Uncharacterized protein TRE1 (TRE1), Saccharomyces cerevisiae

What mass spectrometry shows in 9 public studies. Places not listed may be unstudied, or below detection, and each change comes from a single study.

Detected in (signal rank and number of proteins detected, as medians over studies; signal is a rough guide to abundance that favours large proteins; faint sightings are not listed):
cultured cells — rank 2700 of 4100 (5 studies, 1000 to 3200)

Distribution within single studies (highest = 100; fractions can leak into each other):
fractions of cultured cells: ER membranes, Rtn1 immunoisolation 100, carbonate-washed membranes 82, crude membranes 39, whole 17
fractions of cultured cells: 24,000 g pellet 100, 12,000 g pellet 79, 6,000 g pellet 31, 78,000 g pellet 24, down to 3,000 g pellet 16

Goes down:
2 h glycerol at 37°C vs glucose, wild type — Saccharomyces cerevisiae BY4741 cells — 2.1-fold (n=4)
desiccated and rehydrated soluble fraction vs total lysate — clarified lysate of Saccharomyces cerevisiae BY4742 cells from log-phase culture — 1.9-fold (n=3)